Usp35 – ubiquitinyl hydrolase 1, Rattus norvegicus

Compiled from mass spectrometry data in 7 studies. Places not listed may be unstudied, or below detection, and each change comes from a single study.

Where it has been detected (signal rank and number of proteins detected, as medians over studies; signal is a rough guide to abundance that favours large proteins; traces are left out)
- spinal cord  #2000 of 6700 (2 studies, 1700 to 2300)
- neurointermediate lobe of pituitary  #3700 of 7400 (2 studies, 2700 to 4700)
- hippocampus  #5000 of 8500 (2 studies, 4200 to 5700)
- INS-1E cells  #6800 of 10000 (1 study)